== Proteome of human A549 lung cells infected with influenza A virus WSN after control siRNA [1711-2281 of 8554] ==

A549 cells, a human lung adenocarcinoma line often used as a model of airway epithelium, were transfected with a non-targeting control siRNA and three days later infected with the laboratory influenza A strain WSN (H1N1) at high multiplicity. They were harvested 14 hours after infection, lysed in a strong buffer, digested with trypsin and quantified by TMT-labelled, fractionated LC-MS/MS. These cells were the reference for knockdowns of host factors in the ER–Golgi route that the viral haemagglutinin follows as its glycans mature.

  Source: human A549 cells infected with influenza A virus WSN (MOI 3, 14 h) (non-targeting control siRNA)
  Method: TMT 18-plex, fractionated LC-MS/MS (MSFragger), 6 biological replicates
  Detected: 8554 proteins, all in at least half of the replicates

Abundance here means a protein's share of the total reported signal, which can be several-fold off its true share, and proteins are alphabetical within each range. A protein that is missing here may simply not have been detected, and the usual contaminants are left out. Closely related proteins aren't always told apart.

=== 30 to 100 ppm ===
  ABCB10 ATP-binding cassette sub-family B member 10, mitochondrial
  ABCC3 ATP-binding cassette sub-family C member 3
  ABHD12 Lysophosphatidylserine lipase ABHD12
  ABLIM1 Actin-binding LIM protein 1
  ACAA1 3-ketoacyl-CoA thiolase, peroxisomal
  ACAD8 Isobutyryl-CoA dehydrogenase, mitochondrial
  ACADS Short-chain specific acyl-CoA dehydrogenase, mitochondrial
  ACADSB Short/branched chain specific acyl-CoA dehydrogenase, mitochondrial
  ACOT7 Cytosolic acyl coenzyme A thioester hydrolase
  ACSF2 Medium-chain acyl-CoA ligase ACSF2, mitochondrial
  ACSF3 Malonate--CoA ligase ACSF3, mitochondrial
  ADAM17 Disintegrin and metalloproteinase domain-containing protein 17
  ADD1 Alpha-adducin
  ADRM1 Proteasomal ubiquitin receptor ADRM1
  ADSS2 Adenylosuccinate synthetase isozyme 2
  AFDN Afadin
  AFG1L AFG1-like ATPase
  AGL Glycogen debranching enzyme
  AIFM2 Ferroptosis suppressor protein 1
  AIP AH receptor-interacting protein
  AK4 Adenylate kinase 4, mitochondrial
  AKAP13 A-kinase anchor protein 13
  AKAP8L A-kinase anchor protein 8-like
  ALKBH5 RNA demethylase ALKBH5
  ANAPC1 Anaphase-promoting complex subunit 1
  ANAPC7 Anaphase-promoting complex subunit 7
  ANK3 Ankyrin-3
  ANKFY1 Rabankyrin-5
  ANKHD1 Ankyrin repeat and KH domain-containing protein 1
  ANKLE2 Ankyrin repeat and LEM domain-containing protein 2
  ANLN Anillin
  AP1M1 AP-1 complex subunit mu-1
  APEH Acylamino-acid-releasing enzyme
  APIP Methylthioribulose-1-phosphate dehydratase
  APOL2 Apolipoprotein L2
  APTX Aprataxin
  ARF3 ADP-ribosylation factor 3
  ARF4 ADP-ribosylation factor 4
  ARFGEF2 Brefeldin A-inhibited guanine nucleotide-exchange protein 2
  ARGLU1 Arginine and glutamate-rich protein 1
  ARHGAP18 Rho GTPase-activating protein 18
  ARHGAP35 Rho GTPase-activating protein 35
  ARHGEF1 Rho guanine nucleotide exchange factor 1
  ARID4B AT-rich interactive domain-containing protein 4B
  ATAD1 Outer mitochondrial transmembrane helix translocase
  ATG9A Autophagy-related protein 9A
  ATL2 Atlastin-2
  ATP6V1D V-type proton ATPase subunit D
  B4GALT4 Beta-1,4-galactosyltransferase 4
  BAG3 BAG family molecular chaperone regulator 3
  BAX Apoptosis regulator BAX
  BCAP29 B-cell receptor-associated protein 29
  BCAS2 Pre-mRNA-splicing factor SPF27
  BCS1L Mitochondrial chaperone BCS1
  BIRC2 Baculoviral IAP repeat-containing protein 2
  BOLA2 BolA-like protein 2
  BORCS5 BLOC-1-related complex subunit 5
  BSG Basigin
  BZW2 eIF5-mimic protein 1
  C17orf75 Protein Njmu-R1
  CABIN1 Calcineurin-binding protein cabin-1
  CAP2 Adenylyl cyclase-associated protein 2
  CAPNS1 Calpain small subunit 1
  CARS1 Cysteine--tRNA ligase, cytoplasmic
  CARS2 Probable cysteine--tRNA ligase, mitochondrial
  CBLL1 E3 ubiquitin-protein ligase Hakai
  CCDC124 Coiled-coil domain-containing protein 124
  CCDC51 Mitochondrial potassium channel
  CCDC6 Coiled-coil domain-containing protein 6
  CCDC88A Girdin
  CCDC9 Coiled-coil domain-containing protein 9
  CCDC93 Coiled-coil domain-containing protein 93
  CD55 Complement decay-accelerating factor
  CD59 CD59 glycoprotein
  CD63 CD63 antigen
  CDK13 Cyclin-dependent kinase 13
  CDKN2AIP CDKN2A-interacting protein
  CENPB Major centromere autoantigen B
  CGAS Cyclic GMP-AMP synthase
  CHD1 Chromodomain-helicase-DNA-binding protein 1
  CHD7 Chromodomain-helicase-DNA-binding protein 7
  CHLSN Protein cholesin
  CHMP1A Charged multivesicular body protein 1a
  CHMP2A Charged multivesicular body protein 2a
  CHMP4B Charged multivesicular body protein 4b
  CHORDC1 Cysteine and histidine-rich domain-containing protein 1
  CIAPIN1 Anamorsin
  CIP2A Protein CIP2A
  CISD1 CDGSH iron-sulfur domain-containing protein 1
  CLASP1 CLIP-associating protein 1
  CLIC1 Chloride intracellular channel protein 1
  CLINT1 Clathrin interactor 1
  CMTR1 Cap-specific mRNA (nucleoside-2'-O-)-methyltransferase 1
  CNPY2 Protein canopy homolog 2
  COG2 Conserved oligomeric Golgi complex subunit 2
  COG4 Conserved oligomeric Golgi complex subunit 4
  COG7 Conserved oligomeric Golgi complex subunit 7
  COIL Coilin
  COPG2 Coatomer subunit gamma-2
  COPS3 COP9 signalosome complex subunit 3
  COPS4 COP9 signalosome complex subunit 4
  COQ8B Atypical kinase COQ8B, mitochondrial
  COX7A2L Cytochrome c oxidase subunit 7A2-like, mitochondrial
  COX7C Cytochrome c oxidase subunit 7C, mitochondrial
  CPLX2 Complexin-2
  CPOX Oxygen-dependent coproporphyrinogen-III oxidase, mitochondrial
  CRAT Carnitine O-acetyltransferase
  CRNKL1 Crooked neck-like protein 1
  CSNK1D Casein kinase I isoform delta
  CSNK2B Casein kinase II subunit beta
  CSTF2 Cleavage stimulation factor subunit 2
  CUL4A Cullin-4A
  CYB5R1 NADH-cytochrome b5 reductase 1
  CYP24A1 1,25-dihydroxyvitamin D(3) 24-hydroxylase, mitochondrial
  DBT Lipoamide acyltransferase component of branched-chain alpha-keto acid dehydrogenase complex, mitochondrial
  DDX39A ATP-dependent RNA helicase DDX39A
  DDX55 ATP-dependent RNA helicase DDX55
  DENND4C DENN domain-containing protein 4C
  DERL1 Derlin-1
  DHRS4 Dehydrogenase/reductase SDR family member 4
  DHRS7B Dehydrogenase/reductase SDR family member 7B
  DHRSX Polyprenol dehydrogenase
  DHX33 ATP-dependent RNA helicase DHX33
  DHX57 Putative ATP-dependent RNA helicase DHX57
  DHX8 ATP-dependent RNA helicase DHX8
  DIAPH2 Protein diaphanous homolog 2
  DLG1 Disks large homolog 1
  DMXL2 DmX-like protein 2
  DNAJA3 DnaJ homolog subfamily A member 3, mitochondrial
  DNAJC11 DnaJ homolog subfamily C member 11
  DNAJC2 DnaJ homolog subfamily C member 2
  DNASE2 Deoxyribonuclease-2-alpha
  DNM2 Dynamin-2
  DTD1 D-aminoacyl-tRNA deacylase 1
  DUT Deoxyuridine 5'-triphosphate nucleotidohydrolase, mitochondrial
  DYNC1LI2 Cytoplasmic dynein 1 light intermediate chain 2
  DYNLL1 Dynein light chain 1, cytoplasmic
  EARS2 Nondiscriminating glutamyl-tRNA synthetase EARS2, mitochondrial
  EFL1 Elongation factor-like GTPase 1
  EGLN1 Egl nine homolog 1
  EHBP1L1 EH domain-binding protein 1-like protein 1
  EHMT2 Histone-lysine N-methyltransferase EHMT2
  EIF3J Eukaryotic translation initiation factor 3 subunit J
  ELOA Elongin-A
  ELP1 Elongator complex protein 1
  EMC2 ER membrane protein complex subunit 2
  EMC3 ER membrane protein complex subunit 3
  EPS15L1 Epidermal growth factor receptor substrate 15-like 1
  EPS8 Epidermal growth factor receptor kinase substrate 8
  EPS8L2 Epidermal growth factor receptor kinase substrate 8-like protein 2
  ERCC3 General transcription and DNA repair factor IIH helicase/translocase subunit XPB
  ERCC5 DNA excision repair protein ERCC-5
  ERGIC3 Endoplasmic reticulum-Golgi intermediate compartment protein 3
  ERLEC1 Endoplasmic reticulum lectin 1
  ERO1A ERO1-like protein alpha
  EVPL Envoplakin
  EXOC4 Exocyst complex component 4
  EXOC5 Exocyst complex component 5
  EXOSC5 Exosome complex component RRP46
  EXOSC8 Exosome complex component RRP43
  F11R Junctional adhesion molecule A
  FAHD1 Oxaloacetate tautomerase FAHD1, mitochondrial
  FAHD2A Oxaloacetate tautomerase FAHD2A, mitochondrial
  FAM83H Protein FAM83H
  FAM98A Protein FAM98A
  FASTKD2 FAST kinase domain-containing protein 2, mitochondrial
  FAT1 Protocadherin Fat 1
  FAU Ubiquitin-like FUBI-ribosomal protein eS30 fusion protein
  FKBP15 FK506-binding protein 15
  FKBP5 Peptidyl-prolyl cis-trans isomerase FKBP5
  FKBP8 Peptidyl-prolyl cis-trans isomerase FKBP8
  FLAD1 FAD synthase
  FMNL2 Formin-like protein 2
  FN1 Fibronectin
  FOXK1 Forkhead box protein K1
  FOXK2 Forkhead box protein K2
  FSAF1 40S small subunit processome assembly factor 1
  GAPVD1 GTPase-activating protein and VPS9 domain-containing protein 1
  GCLC Glutamate--cysteine ligase catalytic subunit
  GDAP1 Ganglioside-induced differentiation-associated protein 1
  GLB1 Beta-galactosidase
  GLDC Glycine dehydrogenase (decarboxylating), mitochondrial
  GLE1 mRNA export factor GLE1
  GLO1 Lactoylglutathione lyase
  GLRX3 Glutaredoxin-3
  GLYR1 Cytokine-like nuclear factor N-PAC
  GNA13 Guanine nucleotide-binding protein subunit alpha-13
  GNB2 Guanine nucleotide-binding protein G(I)/G(S)/G(T) subunit beta-2
  GNG12 Guanine nucleotide-binding protein G(I)/G(S)/G(O) subunit gamma-12
  GNPDA1 Glucosamine-6-phosphate deaminase 1
  GPAA1 GPI-anchor transamidase component GPAA1
  GPKOW G-patch domain and KOW motifs-containing protein
  GRWD1 Glutamate-rich WD repeat-containing protein 1
  GSS Glutathione synthetase
  GTF2F1 General transcription factor IIF subunit 1
  GTF3C2 General transcription factor 3C polypeptide 2
  H2AC11 Histone H2A type 1
  H2BC5 Histone H2B type 1-D
  HACL1 2-hydroxyacyl-CoA lyase 1
  HECTD1 E3 ubiquitin-protein ligase HECTD1
  HELLS Lymphoid-specific helicase
  HERC4 Probable E3 ubiquitin-protein ligase HERC4
  HEXA Beta-hexosaminidase subunit alpha
  HEXIM1 Protein HEXIM1
  HGS Hepatocyte growth factor-regulated tyrosine kinase substrate
  HLTF Helicase-like transcription factor
  HMGCL Hydroxymethylglutaryl-CoA lyase, mitochondrial
  HMGCS1 Hydroxymethylglutaryl-CoA synthase, cytoplasmic
  HMGN5 High mobility group nucleosome-binding domain-containing protein 5
  HNF1B Hepatocyte nuclear factor 1-beta
  ILKAP Integrin-linked kinase-associated serine/threonine phosphatase 2C
  IPO11 Importin-11
  IQGAP3 Ras GTPase-activating-like protein IQGAP3
  ITGA5 Integrin alpha-5
  IWS1 Protein IWS1 homolog
  JPT2 Jupiter microtubule associated homolog 2
  KIF21A Kinesin-like protein KIF21A
  KIF2A Kinesin-like protein KIF2A
  KMT2D Histone-lysine N-methyltransferase 2D
  KNOP1 Lysine-rich nucleolar protein 1
  KNTC1 Kinetochore-associated protein 1
  KPNA3 Importin subunit alpha-4
  KRR1 KRR1 small subunit processome component homolog
  KRT20 Keratin, type I cytoskeletal 20
  LAMC1 Laminin subunit gamma-1
  LARP4 La-related protein 4
  LARP4B La-related protein 4B
  LARS2 Leucine--tRNA ligase, mitochondrial
  LCLAT1 Lysocardiolipin acyltransferase 1
  LIG1 DNA ligase 1
  LMAN2 Vesicular integral-membrane protein VIP36
  LPCAT1 Lysophosphatidylcholine acyltransferase 1
  LRRC40 Leucine-rich repeat-containing protein 40
  LSM14A Protein LSM14 homolog A
  LSM6 U6 snRNA-associated Sm-like protein LSm6
  LUC7L Putative RNA-binding protein Luc7-like 1
  M6PR Cation-dependent mannose-6-phosphate receptor
  MANF Mesencephalic astrocyte-derived neurotrophic factor
  MAP1S Microtubule-associated protein 1S
  MAP7D1 MAP7 domain-containing protein 1
  MAPRE1 Microtubule-associated protein RP/EB family member 1
  MCMBP Mini-chromosome maintenance complex-binding protein
  MED1 Mediator of RNA polymerase II transcription subunit 1
  MED12 Mediator of RNA polymerase II transcription subunit 12
  MED14 Mediator of RNA polymerase II transcription subunit 14
  MELTF Melanotransferrin
  METTL16 RNA N(6)-adenosine-methyltransferase METTL16
  MFF Mitochondrial fission factor
  MFN1 Mitofusin-1
  MFN2 Mitofusin-2
  MICAL3 [F-actin]-monooxygenase MICAL3
  MIOS GATOR2 complex protein MIOS
  MIPEP Mitochondrial intermediate peptidase
  MMUT Methylmalonyl-CoA mutase, mitochondrial
  MON2 Protein MON2 homolog
  MORC2 ATPase MORC2
  MOV10 Helicase MOV-10
  MPHOSPH8 M-phase phosphoprotein 8
  MPST 3-mercaptopyruvate sulfurtransferase
  MRPL20 Large ribosomal subunit protein bL20m
  MRPL21 Large ribosomal subunit protein bL21m
  MRPL22 Large ribosomal subunit protein uL22m
  MRPL24 Large ribosomal subunit protein uL24m
  MRPL39 Large ribosomal subunit protein mL39
  MRPL46 Large ribosomal subunit protein mL46
  MRPL47 Large ribosomal subunit protein uL29m
  MRPL58 Large ribosomal subunit protein mL62
  MRPS15 Small ribosomal subunit protein uS15m
  MRPS18A Large ribosomal subunit protein mL66
  MRPS25 Small ribosomal subunit protein mS25
  MRPS26 Small ribosomal subunit protein mS26
  MRPS27 Small ribosomal subunit protein mS27
  MRPS28 Small ribosomal subunit protein bS1m
  MRPS30 Large ribosomal subunit protein mL65
  MRPS31 Small ribosomal subunit protein mS31
  MRPS35 Small ribosomal subunit protein mS35
  MRPS6 Small ribosomal subunit protein bS6m
  MTOR Serine/threonine-protein kinase mTOR
  MTPAP Poly(A) RNA polymerase, mitochondrial
  MUC5AC Mucin-5AC
  MYG1 MYG1 exonuclease
  MYH14 Myosin-14
  MYO15B Unconventional myosin-XVB
  MYO19 Unconventional myosin-XIX
  NAA25 N-alpha-acetyltransferase 25, NatB auxiliary subunit
  NANS N-acetylneuraminate-9-phosphate synthase
  NARS1 Asparagine--tRNA ligase, cytoplasmic
  NCAPG Condensin complex subunit 3
  NCBP3 Nuclear cap-binding protein subunit 3
  NDUFA13 NADH dehydrogenase [ubiquinone] 1 alpha subcomplex subunit 13
  NDUFA4 Cytochrome c oxidase subunit NDUFA4
  NDUFA7 NADH dehydrogenase [ubiquinone] 1 alpha subcomplex subunit 7
  NDUFA9 NADH dehydrogenase [ubiquinone] 1 alpha subcomplex subunit 9, mitochondrial
  NDUFAB1 Acyl carrier protein, mitochondrial
  NDUFAF2 NADH dehydrogenase [ubiquinone] 1 alpha subcomplex assembly factor 2
  NDUFAF7 Protein arginine methyltransferase NDUFAF7, mitochondrial
  NDUFB4 NADH dehydrogenase [ubiquinone] 1 beta subcomplex subunit 4
  NDUFC2 NADH dehydrogenase [ubiquinone] 1 subunit C2
  NDUFS6 NADH dehydrogenase [ubiquinone] iron-sulfur protein 6, mitochondrial
  NDUFS8 NADH dehydrogenase [ubiquinone] iron-sulfur protein 8, mitochondrial
  NDUFV2 NADH dehydrogenase [ubiquinone] flavoprotein 2, mitochondrial
  NF1 Neurofibromin
  NHSL3 NHS-like protein 3
  NIPBL Nipped-B-like protein
  NIT2 Omega-amidase NIT2
  NME3 Nucleoside diphosphate kinase 3
  NME4 Nucleoside diphosphate kinase, mitochondrial
  NOM1 Nucleolar MIF4G domain-containing protein 1
  NOP53 Ribosome biogenesis protein NOP53
  NOP9 Nucleolar protein 9
  NPC1 NPC intracellular cholesterol transporter 1
  NPLOC4 Nuclear protein localization protein 4 homolog
  NPM3 Nucleoplasmin-3
  NRDC Nardilysin
  NSA2 Ribosome biogenesis protein NSA2 homolog
  NSD2 Histone-lysine N-methyltransferase NSD2
  NSRP1 Nuclear speckle splicing regulatory protein 1
  NTPCR Cancer-related nucleoside-triphosphatase
  NUDCD1 NudC domain-containing protein 1
  NUDT19 Acyl-coenzyme A diphosphatase NUDT19
  NUDT5 ADP-sugar pyrophosphatase
  NUP35 Nucleoporin NUP35
  NUP54 Nucleoporin p54
  NVL Nuclear valosin-containing protein-like
  OAS3 2'-5'-oligoadenylate synthase 3
  OAT Ornithine aminotransferase, mitochondrial
  OCIAD1 OCIA domain-containing protein 1
  ODR4 Protein odr-4 homolog
  ORC1 Origin recognition complex subunit 1
  OSBPL3 Oxysterol-binding protein-related protein 3
  OSBPL5 Oxysterol-binding protein-related protein 5
  P4HA2 Prolyl 4-hydroxylase subunit alpha-2
  PABPN1 Polyadenylate-binding protein 2
  PACSIN3 Protein kinase C and casein kinase substrate in neurons protein 3
  PAF1 RNA polymerase II-associated factor 1 homolog
  PAFAH1B1 Platelet-activating factor acetylhydrolase IB subunit beta
  PAICS Bifunctional phosphoribosylaminoimidazole carboxylase/phosphoribosylaminoimidazole succinocarboxamide synthetase
  PAK1IP1 p21-activated protein kinase-interacting protein 1
  PARD3 Partitioning defective 3 homolog
  PBXIP1 Pre-B-cell leukemia transcription factor-interacting protein 1
  PCBP2 Poly(rC)-binding protein 2
  PCCB Propionyl-CoA carboxylase beta chain, mitochondrial
  PCGF2 Polycomb group RING finger protein 2
  PCMT1 Protein-L-isoaspartate(D-aspartate) O-methyltransferase
  PCNP PEST proteolytic signal-containing nuclear protein
  PDCD6 Programmed cell death protein 6
  PDE12 2',5'-phosphodiesterase 12
  PDHX Pyruvate dehydrogenase protein X component, mitochondrial
  PDLIM5 PDZ and LIM domain protein 5
  PECR Peroxisomal trans-2-enoyl-CoA reductase
  PFDN2 Prefoldin subunit 2
  PFKL ATP-dependent 6-phosphofructokinase, liver type
  PGM2 Phosphopentomutase
  PHF14 PHD finger protein 14
  PHF5A PHD finger-like domain-containing protein 5A
  PIGS GPI-anchor transamidase component PIGS
  PIGT GPI-anchor transamidase component PIGT
  PINX1 PIN2/TERF1-interacting telomerase inhibitor 1
  PKP3 Plakophilin-3
  PLAA Phospholipase A-2-activating protein
  PLIN2 Perilipin-2
  PMM2 Phosphomannomutase 2
  POF1B Protein POF1B
  POLDIP2 Polymerase delta-interacting protein 2
  POLR2G DNA-directed RNA polymerase II subunit RPB7
  POLR3A DNA-directed RNA polymerase III subunit RPC1
  PON3 Serum paraoxonase/lactonase 3
  PPID Peptidyl-prolyl cis-trans isomerase D
  PPP1R9B Neurabin-2
  PPP4R2 Serine/threonine-protein phosphatase 4 regulatory subunit 2
  PPP5C Serine/threonine-protein phosphatase 5
  PPWD1 Peptidylprolyl isomerase domain and WD repeat-containing protein 1
  PREB Guanine nucleotide-exchange factor SEC12
  PRKACA cAMP-dependent protein kinase catalytic subunit alpha
  PRKAG1 5'-AMP-activated protein kinase subunit gamma-1
  PRKAR1A cAMP-dependent protein kinase type I-alpha regulatory subunit
  PRPF31 U4/U6 small nuclear ribonucleoprotein Prp31
  PRPS1 Ribose-phosphate pyrophosphokinase 1
  PRPS2 Ribose-phosphate pyrophosphokinase 2
  PRPSAP1 Phosphoribosyl pyrophosphate synthase-associated protein 1
  PRRC1 Protein PRRC1
  PRXL2A Peroxiredoxin-like 2A
  PSMB6 Proteasome subunit beta type-6
  PSMD5 26S proteasome non-ATPase regulatory subunit 5
  PSME4 Proteasome activator complex subunit 4
  PTGES2 Prostaglandin E synthase 2
  PTK2 Focal adhesion kinase 1
  PTPMT1 Phosphatidylglycerophosphatase and protein-tyrosine phosphatase 1
  PTPN11 Tyrosine-protein phosphatase non-receptor type 11
  PTPRJ Receptor-type tyrosine-protein phosphatase eta
  PTRH2 Peptidyl-tRNA hydrolase 2, mitochondrial
  PVR Poliovirus receptor
  PWP1 Periodic tryptophan protein 1 homolog
  PXN Paxillin
  QSER1 Glutamine and serine-rich protein 1
  QSOX2 Sulfhydryl oxidase 2
  RAB11FIP5 Rab11 family-interacting protein 5
  RAB34 Ras-related protein Rab-34
  RAB3GAP1 Rab3 GTPase-activating protein catalytic subunit
  RAB3GAP2 Rab3 GTPase-activating protein non-catalytic subunit
  RABEP1 Rab GTPase-binding effector protein 1
  RABGAP1 Rab GTPase-activating protein 1
  RACGAP1 Rac GTPase-activating protein 1
  RAD21 Double-strand-break repair protein rad21 homolog
  RAE1 mRNA export factor RAE1
  RAI1 Retinoic acid-induced protein 1
  RALB Ras-related protein Ral-B
  RANBP1 Ran-specific GTPase-activating protein
  RARS2 Probable arginine--tRNA ligase, mitochondrial
  RBM19 Probable RNA-binding protein 19
  RBM3 RNA-binding protein 3
  RBM33 RNA-binding protein 33
  RBM47 RNA-binding protein 47
  RBM7 RNA-binding protein 7
  RCL1 RNA 3'-terminal phosphate cyclase-like protein
  RCN2 Reticulocalbin-2
  RECQL5 ATP-dependent DNA helicase Q5
  RFX1 MHC class II regulatory factor RFX1
  RMDN1 Regulator of microtubule dynamics protein 1
  RMDN3 Regulator of microtubule dynamics protein 3
  RNF31 E3 ubiquitin-protein ligase RNF31
  RO60 RNA-binding protein RO60
  RPL37A Large ribosomal subunit protein eL43
  RPL7L1 Ribosomal protein uL30-like
  RPRD1B Regulation of nuclear pre-mRNA domain-containing protein 1B
  RPRD2 Regulation of nuclear pre-mRNA domain-containing protein 2
  RPS19BP1 Active regulator of SIRT1
  RRAS Ras-related protein R-Ras
  RRM1 Ribonucleoside-diphosphate reductase large subunit
  RTN3 Reticulon-3
  RUFY1 RUN and FYVE domain-containing protein 1
  S100A13 Protein S100-A13
  SAP30BP SAP30-binding protein
  SCAF8 SR-related and CTD-associated factor 8
  SCCPDH Saccharopine dehydrogenase-like oxidoreductase
  SCFD1 Sec1 family domain-containing protein 1
  SCML2 Sex comb on midleg-like protein 2
  SDAD1 Protein SDA1 homolog
  SDC1 Syndecan-1
  SEC61A1 Protein transport protein Sec61 subunit alpha isoform 1
  SEH1L Nucleoporin SEH1
  SEL1L Protein sel-1 homolog 1
  SENP3 Sentrin-specific protease 3
  SEPTIN10 Septin-10
  SEPTIN11 Septin-11
  SERPINB6 Serpin B6
  SETD2 Histone-lysine N-methyltransferase SETD2
  SETX Probable helicase senataxin
  SF3B5 Splicing factor 3B subunit 5
  SF3B6 Splicing factor 3B subunit 6
  SFN 14-3-3 protein sigma
  SFXN3 Sideroflexin-3
  SH3BP4 SH3 domain-binding protein 4
  SH3KBP1 SH3 domain-containing kinase-binding protein 1
  SKIC8 Superkiller complex protein 8
  SLC12A6 Solute carrier family 12 member 6
  SLC12A7 Solute carrier family 12 member 7
  SLC16A1 Monocarboxylate transporter 1
  SLC1A5 Neutral amino acid transporter B(0)
  SLC25A6 ADP/ATP translocase 3
  SLC7A11 Cystine/glutamate transporter
  SLMAP Sarcolemmal membrane-associated protein
  SMG1 Serine/threonine-protein kinase SMG1
  SMN1 Survival motor neuron protein
  SMNDC1 Survival of motor neuron-related-splicing factor 30
  SNRNP40 U5 small nuclear ribonucleoprotein 40 kDa protein
  SNRPE Small nuclear ribonucleoprotein E
  SNX1 Sorting nexin-1
  SNX2 Sorting nexin-2
  SNX6 Sorting nexin-6
  SORD Sorbitol dehydrogenase
  SP1 Transcription factor Sp1
  SPAST Spastin
  SPATS2 Spermatogenesis-associated serine-rich protein 2
  SPECC1L Cytospin-A
  SPR Sepiapterin reductase
  SPTBN2 Spectrin beta chain, non-erythrocytic 2
  SPTLC2 Serine palmitoyltransferase 2
  SRFBP1 Serum response factor-binding protein 1
  SRM Spermidine synthase
  SRPK1 SRSF protein kinase 1
  SRSF4 Serine/arginine-rich splicing factor 4
  STAT3 Signal transducer and activator of transcription 3
  STRN Striatin
  SUGT1 Protein SGT1 homolog
  SUMO1 Small ubiquitin-related modifier 1
  SUMO2 Small ubiquitin-related modifier 2
  SUMO3 Small ubiquitin-related modifier 3
  SYNJ2BP Synaptojanin-2-binding protein
  SYNM Synemin
  TACO1 Translational activator of cytochrome c oxidase 1
  TARS2 Threonine--tRNA ligase, mitochondrial
  TBC1D9B TBC1 domain family member 9B
  TBCA Tubulin-specific chaperone A
  TBCE Tubulin-specific chaperone E
  TBL1XR1 F-box-like/WD repeat-containing protein TBL1XR1
  TCF25 Ribosome quality control complex subunit TCF25
  TES Testin
  TFB2M Dimethyladenosine transferase 2, mitochondrial
  TGOLN2 Trans-Golgi network integral membrane protein 2
  THEM6 Protein THEM6
  THOC6 THO complex subunit 6
  THOC7 THO complex subunit 7
  THOP1 Thimet oligopeptidase
  THUMPD1 THUMP domain-containing protein 1
  TIAL1 Nucleolysin TIAR
  TIGAR Fructose-2,6-bisphosphatase TIGAR
  TIMM21 Mitochondrial import inner membrane translocase subunit Tim21
  TIMM8B Mitochondrial import inner membrane translocase subunit Tim8 B
  TM9SF4 Transmembrane 9 superfamily member 4
  TMCO1 Calcium load-activated calcium channel
  TMEM214 Transmembrane protein 214
  TMEM33 Transmembrane protein 33
  TMEM43 Transmembrane protein 43
  TMX2 Thioredoxin-related transmembrane protein 2
  TNFAIP2 Tumor necrosis factor alpha-induced protein 2
  TNPO3 Transportin-3
  TOR1AIP2 Torsin-1A-interacting protein 2
  TPD52L2 Tumor protein D54
  TPP2 Tripeptidyl-peptidase 2
  TRAPPC8 Trafficking protein particle complex subunit 8
  TRAPPC9 Trafficking protein particle complex subunit 9
  TRIM4 E3 ubiquitin-protein ligase TRIM4
  TRIO Triple functional domain protein
  TRIP13 Pachytene checkpoint protein 2 homolog
  TRNT1 CCA tRNA nucleotidyltransferase 1, mitochondrial
  TSN Translin
  TSPAN3 Tetraspanin-3
  TXLNA Alpha-taxilin
  TXNDC12 Thioredoxin domain-containing protein 12
  UBA6 Ubiquitin-like modifier-activating enzyme 6
  UBE2I SUMO-conjugating enzyme UBC9
  UBE2O (E3-independent) E2 ubiquitin-conjugating enzyme
  UBE3A Ubiquitin-protein ligase E3A
  UBLCP1 Ubiquitin-like domain-containing CTD phosphatase 1
  UBXN4 UBX domain-containing protein 4
  UCHL5 Ubiquitin carboxyl-terminal hydrolase isozyme L5
  UIMC1 BRCA1-A complex subunit RAP80
  UMPS Uridine 5'-monophosphate synthase
  UNC45A Protein unc-45 homolog A
  URB1 Nucleolar pre-ribosomal-associated protein 1
  URB2 Unhealthy ribosome biogenesis protein 2 homolog
  USP36 Ubiquitin carboxyl-terminal hydrolase 36
  UTP11 Probable U3 small nucleolar RNA-associated protein 11
  UTP25 U3 small nucleolar RNA-associated protein 25 homolog
  UTP3 Something about silencing protein 10
  VAC14 Protein VAC14 homolog
  VANGL1 Vang-like protein 1
  VCPIP1 Deubiquitinating protein VCPIP1
  VIL1 Villin-1
  VIPAS39 Spermatogenesis-defective protein 39 homolog
  VMA21 Vacuolar ATPase assembly integral membrane protein VMA21
  WARS1 Tryptophan--tRNA ligase, cytoplasmic
  WDR18 WD repeat-containing protein 18
  WDR70 WD repeat-containing protein 70
  WFS1 Wolframin
  XAB2 Pre-mRNA-splicing factor SYF1
  XRCC1 DNA repair protein XRCC1
  XRN1 5'-3' exoribonuclease 1
  YARS2 Tyrosine--tRNA ligase, mitochondrial
  YTHDC1 YTH domain-containing protein 1
  YTHDF3 YTH domain-containing family protein 3
  YWHAB 14-3-3 protein beta/alpha
  YY1 Transcriptional repressor protein YY1
  ZC3H14 Zinc finger CCCH domain-containing protein 14
  ZFC3H1 Zinc finger C3H1 domain-containing protein
  ZNF148 Zinc finger protein 148
  ZNF280C Zinc finger protein 280C
  ZNF598 E3 ubiquitin-protein ligase ZNF598
  ZW10 Centromere/kinetochore protein zw10 homolog
  ZZEF1 Zinc finger ZZ-type and EF-hand domain-containing protein 1